## 7-Methyluric acid

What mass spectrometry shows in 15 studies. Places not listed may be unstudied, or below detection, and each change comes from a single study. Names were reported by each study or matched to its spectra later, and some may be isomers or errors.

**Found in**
blood plasma (Homo sapiens) — 7 studies
urine (Homo sapiens) — 4 studies
blood serum (Homo sapiens) — 1 study
feces (Homo sapiens) — 1 study
liver (Macaca fascicularis) — 1 study
hepatic portal vein serum (Macaca fascicularis) — 1 study
feces (microbial community with Homo sapiens) — 1 study

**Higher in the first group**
colorectal cancer vs healthy controls — human feces — 2-fold (n=30)

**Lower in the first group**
4-day vegetarian diet vs habitual omnivorous diet — urine of healthy omnivorous adult women — 9.6-fold (n=35)